Title: Single-stranded DNA-binding protein (ssb-5) in Enterococcus faecalis [H7C718]

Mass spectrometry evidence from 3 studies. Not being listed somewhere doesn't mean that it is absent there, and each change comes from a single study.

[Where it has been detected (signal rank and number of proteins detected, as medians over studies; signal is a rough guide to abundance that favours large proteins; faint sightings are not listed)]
• cultured cells; rank 680 of 1700 (2 studies, 500 to 870)

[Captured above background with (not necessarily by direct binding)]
• probe-labelled Enterococcus faecalis V583 cells, avidin pull-down; probe A-PM-P1 10 µM vs DMSO: quantified only in P1 10 µM (n=4)
• probe-labelled Enterococcus faecalis V583 cells, avidin pull-down; probe A-PM-P1 50 µM vs DMSO: quantified only in P1 50 µM (n=3)